LDBPK_190580 Tubulin-folding cofactor C, Leishmania donovani

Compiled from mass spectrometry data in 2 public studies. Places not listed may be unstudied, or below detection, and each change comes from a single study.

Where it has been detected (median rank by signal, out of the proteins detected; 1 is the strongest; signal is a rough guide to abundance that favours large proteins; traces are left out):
* axenic amastigotes: #1300 of 2500 (1 study)
* cultured cells: #2800 of 5900 (1 study)

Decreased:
* Leishmania donovani ornithine decarboxylase deletion (del-odc) promastigotes; 48 h putrescine starvation vs putrescine-supplemented 0 h: 1.3× (n=3)